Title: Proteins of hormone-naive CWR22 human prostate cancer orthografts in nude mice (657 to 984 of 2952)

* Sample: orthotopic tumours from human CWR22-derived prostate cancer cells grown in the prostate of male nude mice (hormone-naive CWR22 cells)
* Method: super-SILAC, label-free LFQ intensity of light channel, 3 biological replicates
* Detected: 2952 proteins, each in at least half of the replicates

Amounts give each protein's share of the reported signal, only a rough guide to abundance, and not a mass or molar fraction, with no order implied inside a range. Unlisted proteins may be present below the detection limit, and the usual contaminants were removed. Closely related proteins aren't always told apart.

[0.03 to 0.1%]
AHCTF1 (Protein ELYS); CCAR1 (Cell division cycle and apoptosis regulator protein 1); COX5A (Cytochrome c oxidase subunit 5A, mitochondrial); CROT (Peroxisomal carnitine O-octanoyltransferase); CTPS1 (CTP synthase 1); CYP51A1 (Lanosterol 14-alpha demethylase); DBI (Acyl-CoA-binding protein); DSG2 (Desmoglein-2); EPM2AIP1 (EPM2A-interacting protein 1); EXOSC10 (Exosome complex component 10); EZR (Ezrin); FAHD1 (Oxaloacetate tautomerase FAHD1, mitochondrial); GAA (Lysosomal alpha-glucosidase); GLRX3 (Glutaredoxin-3); HLTF (Helicase-like transcription factor); ILVBL (2-hydroxyacyl-CoA lyase 2); KPNB1 (Importin subunit beta-1); MAP1S (Microtubule-associated protein 1S); MRPL13 (Large ribosomal subunit protein uL13m); MRPS9 (Small ribosomal subunit protein uS9m); NAPA (Alpha-soluble NSF attachment protein); NDUFA6 (NADH dehydrogenase [ubiquinone] 1 alpha subcomplex subunit 6); NTPCR (Cancer-related nucleoside-triphosphatase); PARK7 (Parkinson disease protein 7); PBK (Lymphokine-activated killer T-cell-originated protein kinase).
PDF (Peptide deformylase, mitochondrial); PKP3 (Plakophilin-3); RARS1 (Arginine--tRNA ligase, cytoplasmic); SAMM50 (Sorting and assembly machinery component 50 homolog); SCAMP3 (Secretory carrier-associated membrane protein 3); SEC24C (Protein transport protein Sec24C); SFPQ (Splicing factor, proline- and glutamine-rich); SLIRP (SRA stem-loop-interacting RNA-binding protein, mitochondrial); SMC4 (Structural maintenance of chromosomes protein 4); SMS (Spermine synthase); SPCS2 (Signal peptidase complex subunit 2); SRM (Spermidine synthase); TXNDC5 (Thioredoxin domain-containing protein 5).

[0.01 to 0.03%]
ABCB6 (ATP-binding cassette sub-family B member 6); ABHD10 (Palmitoyl-protein thioesterase ABHD10, mitochondrial); ACBD3 (Golgi resident protein GCP60); ACOT13 (Acyl-coenzyme A thioesterase 13); ACOT8 (Acyl-coenzyme A thioesterase 8); ACP3 (Prostatic acid phosphatase); ADSL (Adenylosuccinate lyase); AIMP2 (Aminoacyl tRNA synthase complex-interacting multifunctional protein 2); AK2 (Adenylate kinase 2, mitochondrial); AK3 (GTP:AMP phosphotransferase AK3, mitochondrial); AKAP12 (A-kinase anchor protein 12); AKAP9 (A-kinase anchor protein 9); ALDH16A1 (Aldehyde dehydrogenase family 16 member A1); ALDH1A1 (Aldehyde dehydrogenase 1A1); ALDH1L2 (Mitochondrial 10-formyltetrahydrofolate dehydrogenase); AP2A1 (AP-2 complex subunit alpha-1); ARFGEF3 (Brefeldin A-inhibited guanine nucleotide-exchange protein 3); ARHGDIA (Rho GDP-dissociation inhibitor 1); ATAD2 (ATPase family AAA domain-containing protein 2); ATIC (Bifunctional purine biosynthesis protein ATIC); ATXN10 (Ataxin-10); B2M (Beta-2-microglobulin); B7Z532 (60 kDa heat shock protein, mitochondrial); BCAM (Basal cell adhesion molecule); BOLA2 (BolA-like protein 2); BOP1 (Ribosome biogenesis protein BOP1); CALD1 (Caldesmon); CARS1 (Cysteine--tRNA ligase, cytoplasmic); CD151 (CD151 antigen).
CD2AP (CD2-associated protein); CD59 (CD59 glycoprotein); CDC37 (Hsp90 co-chaperone Cdc37); CDC5L (Cell division cycle 5-like protein); CDK5RAP3 (CDK5 regulatory subunit-associated protein 3); CFC1/CFC1B (Cryptic protein); CHCHD3 (MICOS complex subunit MIC19); CHMP4B (Charged multivesicular body protein 4b); CIAPIN1 (Anamorsin); CISD3 (CDGSH iron-sulfur domain-containing protein 3, mitochondrial); CMPK1 (UMP-CMP kinase); CNP (2',3'-cyclic-nucleotide 3'-phosphodiesterase); COG2 (Conserved oligomeric Golgi complex subunit 2); COG5 (Conserved oligomeric Golgi complex subunit 5); COG7 (Conserved oligomeric Golgi complex subunit 7); COMT (Catechol O-methyltransferase); COPB2 (Coatomer subunit beta'); COPS6 (COP9 signalosome complex subunit 6); COX7A2 (Cytochrome c oxidase subunit 7A2, mitochondrial); CRELD2 (Protein disulfide isomerase CRELD2); CTPS2 (CTP synthase 2); CUL2 (Cullin-2); CUL4A (Cullin-4A); DCPS (m7GpppX diphosphatase); DCTPP1 (dCTP pyrophosphatase 1); DDX17 (Probable ATP-dependent RNA helicase DDX17); DDX18 (ATP-dependent RNA helicase DDX18); DEK (Protein DEK); DERA (Deoxyribose-phosphate aldolase).
DGKA (Diacylglycerol kinase alpha); DHRS4 (Dehydrogenase/reductase SDR family member 4); DHX30 (ATP-dependent RNA helicase DHX30); DIABLO (Diablo IAP-binding mitochondrial protein); DIDO1 (Death-inducer obliterator 1); DKFZp686H16220 (Uncharacterized protein DKFZp686H16220); DNAAF5 (Dynein axonemal assembly factor 5); DNMT1 (DNA (cytosine-5)-methyltransferase 1); DNTTIP2 (Deoxynucleotidyltransferase terminal-interacting protein 2); DOCK1 (Dedicator of cytokinesis protein 1); DPM1 (Dolichol-phosphate mannosyltransferase subunit 1); DPP3 (Dipeptidyl peptidase 3); DSTN (Destrin); DYNC1LI1 (Cytoplasmic dynein 1 light intermediate chain 1); EGFR (Epidermal growth factor receptor); EIF3C/EIF3CL (Eukaryotic translation initiation factor 3 subunit C); EIF6 (Eukaryotic translation initiation factor 6); ELMOD2 (ELMO domain-containing protein 2); ELP1 (Elongator complex protein 1); ENO2 (Gamma-enolase); ENOPH1 (Enolase-phosphatase E1); EPPK1 (Epiplakin); EPS15 (Epidermal growth factor receptor substrate 15); EPS8L2 (Epidermal growth factor receptor kinase substrate 8-like protein 2); ERMP1 (Endoplasmic reticulum metallopeptidase 1); ERP44 (Endoplasmic reticulum resident protein 44); FAAH (Fatty-acid amide hydrolase 1); FAF2 (FAS-associated factor 2); FDXR (NADPH:adrenodoxin oxidoreductase, mitochondrial).
FLAD1 (FAD synthase); FOXRED1 (FAD-dependent oxidoreductase domain-containing protein 1); FTL (Ferritin light chain); GALK1 (Galactokinase); GEMIN4 (Gem-associated protein 4); GMPPB (Mannose-1-phosphate guanylyltransferase catalytic subunit beta); GNA11 (Guanine nucleotide-binding protein subunit alpha-11); GNL1 (Guanine nucleotide-binding protein-like 1); GOLM1 (Golgi membrane protein 1); GPD2 (Glycerol-3-phosphate dehydrogenase, mitochondrial); GPKOW (G-patch domain and KOW motifs-containing protein); GPS1 (COP9 signalosome complex subunit 1); GTPBP4 (GTP-binding protein 4); H1-2 (Histone H1.2); HARS2 (Histidine--tRNA ligase, mitochondrial); HAT1 (Histone acetyltransferase type B catalytic subunit); HAX1 (HCLS1-associated protein X-1); HINT3 (Adenosine 5'-monophosphoramidase HINT3); HMBS (Porphobilinogen deaminase); HNRNPAB (Heterogeneous nuclear ribonucleoprotein A/B); HNRNPF (Heterogeneous nuclear ribonucleoprotein F); HNRNPUL1 (Heterogeneous nuclear ribonucleoprotein U-like protein 1); HSPA2 (Heat shock-related 70 kDa protein 2); IDI1 (Isopentenyl-diphosphate Delta-isomerase 1); IGF2BP3 (Insulin-like growth factor 2 mRNA-binding protein 3); IPO5 (Importin-5); IPO9 (Importin-9); IRGQ (Immunity-related GTPase family Q protein); ITGB1 (Integrin beta-1).
ITPR3 (Inositol 1,4,5-trisphosphate-gated calcium channel ITPR3); LARP1 (La-related protein 1); LAS1L (Ribosomal biogenesis protein LAS1L); LASP1 (LIM and SH3 domain protein 1); LEMD3 (Inner nuclear membrane protein Man1); LIMA1 (LIM domain and actin-binding protein 1); LMF2 (Lipase maturation factor 2); LNPEP (Leucyl-cystinyl aminopeptidase); LSS (Lanosterol synthase); MANF (Mesencephalic astrocyte-derived neurotrophic factor); MCM7 (DNA replication licensing factor MCM7); MDK (Midkine); MIPEP (Mitochondrial intermediate peptidase); MMS19 (MMS19 nucleotide excision repair protein homolog); MRPL1 (Large ribosomal subunit protein uL1m); MRPL11 (Large ribosomal subunit protein uL11m); MRPL16 (Large ribosomal subunit protein uL16m); MRPL19 (Large ribosomal subunit protein bL19m); MRPL27 (Large ribosomal subunit protein bL27m); MRPL39 (Large ribosomal subunit protein mL39); MRPL58 (Large ribosomal subunit protein mL62); MRPS17 (Small ribosomal subunit protein uS17m); MRPS18A (Large ribosomal subunit protein mL66); MRPS18B (Small ribosomal subunit protein mS40); MRPS23 (Small ribosomal subunit protein mS23); MRPS31 (Small ribosomal subunit protein mS31); MRPS34 (Small ribosomal subunit protein mS34); MRPS5 (Small ribosomal subunit protein uS5m); MRPS7 (Small ribosomal subunit protein uS7m).
MTARC1 (Mitochondrial amidoxime-reducing component 1); MTHFD1L (Monofunctional C1-tetrahydrofolate synthase, mitochondrial); MTX2 (Metaxin-2); MYH14 (Myosin-14); NAA15 (N-alpha-acetyltransferase 15, NatA auxiliary subunit); NAE1 (NEDD8-activating enzyme E1 regulatory subunit); NAGK (N-acetyl-D-glucosamine kinase); NAGLU (Alpha-N-acetylglucosaminidase); NCAPG (Condensin complex subunit 3); NCSTN (Nicastrin); NDRG3 (Protein NDRG3); NDUFA11 (NADH dehydrogenase [ubiquinone] 1 alpha subcomplex subunit 11); NDUFB1 (NADH dehydrogenase [ubiquinone] 1 beta subcomplex subunit 1); NDUFB7 (NADH dehydrogenase [ubiquinone] 1 beta subcomplex subunit 7); NDUFB8 (NADH dehydrogenase [ubiquinone] 1 beta subcomplex subunit 8, mitochondrial); NDUFV2 (NADH dehydrogenase [ubiquinone] flavoprotein 2, mitochondrial); NIBAN1 (Protein Niban 1); NIFK (MKI67 FHA domain-interacting nucleolar phosphoprotein); NIPSNAP2 (Protein NipSnap homolog 2); NLN (Neurolysin, mitochondrial); NOC3L (Nucleolar complex protein 3 homolog); NOL6 (Nucleolar protein 6); NRDC (Nardilysin); NSDHL (Sterol-4-alpha-carboxylate 3-dehydrogenase, decarboxylating); NT5C (5'(3')-deoxyribonucleotidase, cytosolic type); NUBP1 (Cytosolic Fe-S cluster assembly factor NUBP1); NUBP2 (Cytosolic Fe-S cluster assembly factor NUBP2); NUCB1 (Nucleobindin-1); NUDT5 (ADP-sugar pyrophosphatase).
NUP107 (Nuclear pore complex protein Nup107); NUP153 (Nuclear pore complex protein Nup153); NUP188 (Nucleoporin NUP188); NUP214 (Nuclear pore complex protein Nup214); OCRL (Inositol polyphosphate 5-phosphatase OCRL); OSBP (Oxysterol-binding protein 1); OSBPL8 (Oxysterol-binding protein-related protein 8); OSGEP (tRNA N6-adenosine threonylcarbamoyltransferase); PAXX (Protein PAXX); PCCB (Propionyl-CoA carboxylase beta chain, mitochondrial); PELP1 (Proline-, glutamic acid- and leucine-rich protein 1); PFKM (ATP-dependent 6-phosphofructokinase, muscle type); PFKP (ATP-dependent 6-phosphofructokinase, platelet type); PGM1 (Phosphoglucomutase-1); PGM2 (Phosphopentomutase); PIGT (GPI-anchor transamidase component PIGT); PLAA (Phospholipase A-2-activating protein); PLBD2 (Putative phospholipase B-like 2); PLRG1 (Pleiotropic regulator 1); PM20D2 (Xaa-Arg dipeptidase); POGZ (Pogo transposable element with ZNF domain); POLR1G (DNA-directed RNA polymerase I subunit RPA34); PPCS (Phosphopantothenate--cysteine ligase); PPM1G (Protein phosphatase 1G); PRCP (Lysosomal Pro-X carboxypeptidase); PREP (Prolyl endopeptidase); PRKCD (Protein kinase C delta type); PRRC2C (Protein PRRC2C); PSMD1 (26S proteasome non-ATPase regulatory subunit 1).
PTPRF (Receptor-type tyrosine-protein phosphatase F); PYGL (Glycogen phosphorylase, liver form); QARS1 (Glutamine--tRNA ligase); QNG1 (Queuosine 5'-phosphate N-glycosylase/hydrolase); QSOX2 (Sulfhydryl oxidase 2); RABGGTA (Geranylgeranyl transferase type-2 subunit alpha); RBBP9 (Serine hydrolase RBBP9); RBM12B (RNA-binding protein 12B); RBMY1D/RBMY1A1/RBMY1B/… (RNA-binding motif protein, Y chromosome, family 1 member D); RFC4 (Replication factor C subunit 4); RHOT2 (Mitochondrial Rho GTPase 2); RMDN1 (Regulator of microtubule dynamics protein 1); RMDN3 (Regulator of microtubule dynamics protein 3); RPA2 (Replication protein A 32 kDa subunit); RPL14 (Large ribosomal subunit protein eL14); RPL22L1 (Ribosomal protein eL22-like); RPL7L1 (Ribosomal protein uL30-like); RPS27A (Ubiquitin-ribosomal protein eS31 fusion protein); RRP9 (U3 small nucleolar RNA-interacting protein 2); RTCA (RNA 3'-terminal phosphate cyclase); RTRAF (RNA transcription, translation and transport factor protein); S100A11 (Protein S100-A11); SACM1L (Phosphatidylinositol-3-phosphatase SAC1); SCAMP2 (Secretory carrier-associated membrane protein 2); SCFD1 (Sec1 family domain-containing protein 1); SCO2 (Protein SCO2 homolog, mitochondrial); SCRIB (Protein scribble homolog); SCYL1 (N-terminal kinase-like protein); SDSL (Serine dehydratase-like).
SEC13 (Protein SEC13 homolog); SEC23IP (SEC23-interacting protein); SEC24D (Protein transport protein Sec24D); SELENOH (Selenoprotein H); SF3B2 (Splicing factor 3B subunit 2); SGPL1 (Sphingosine-1-phosphate lyase 1); SKIC3 (Superkiller complex protein 3); SLC25A24 (Mitochondrial adenyl nucleotide antiporter SLC25A24); SLC3A2 (Amino acid transporter heavy chain SLC3A2); SLTM (SAFB-like transcription modulator); SMPDL3A (Cyclic GMP-AMP phosphodiesterase SMPDL3A); SNRNP40 (U5 small nuclear ribonucleoprotein 40 kDa protein); SPOCK1 (Testican-1); SPOCK2 (Testican-2); SPTLC1 (Serine palmitoyltransferase 1); SRI (Sorcin); STAU1 (Double-stranded RNA-binding protein Staufen homolog 1); STK39 (STE20/SPS1-related proline-alanine-rich protein kinase); SUB1 (Activated RNA polymerase II transcriptional coactivator p15); SUGT1 (Protein SGT1 homolog); SUMF2 (Inactive C-alpha-formylglycine-generating enzyme 2); SUPV3L1 (ATP-dependent RNA helicase SUPV3L1, mitochondrial); SYP (Synaptophysin); TBC1D15 (TBC1 domain family member 15); TBCA (Tubulin-specific chaperone A); TEX264 (Testis-expressed protein 264); TFAM (Transcription factor A, mitochondrial); TFB2M (Dimethyladenosine transferase 2, mitochondrial); TGM2 (Protein-glutamine gamma-glutamyltransferase 2).
THEM6 (Protein THEM6); THOP1 (Thimet oligopeptidase); THUMPD3 (tRNA (guanine(6)-N(2))-methyltransferase THUMP3); THYN1 (Thymocyte nuclear protein 1); TIPRL (TIP41-like protein); TM9SF2 (Transmembrane 9 superfamily member 2); TM9SF4 (Transmembrane 9 superfamily member 4); TNKS1BP1 (182 kDa tankyrase-1-binding protein); TP53BP1 (TP53-binding protein 1); TPMT (Thiopurine S-methyltransferase); TRIP13 (Pachytene checkpoint protein 2 homolog); TRPM4 (Transient receptor potential cation channel subfamily M member 4); TSPAN8 (Tetraspanin-8); TUBGCP2 (Gamma-tubulin complex component 2); UAP1 (UDP-N-acetylhexosamine pyrophosphorylase); UROD (Uroporphyrinogen decarboxylase); USP5 (Ubiquitin carboxyl-terminal hydrolase 5); UTRN (Utrophin); VASP (Vasodilator-stimulated phosphoprotein); VIL1 (Villin-1); WARS1 (Tryptophan--tRNA ligase, cytoplasmic); WARS2 (Tryptophan--tRNA ligase, mitochondrial); WDR11 (WD repeat-containing protein 11); WDR18 (WD repeat-containing protein 18); WDR3 (WD repeat-containing protein 3); XPO5 (Exportin-5); XRCC1 (DNA repair protein XRCC1); YLPM1 (YLP motif-containing protein 1); YWHAQ (14-3-3 protein theta).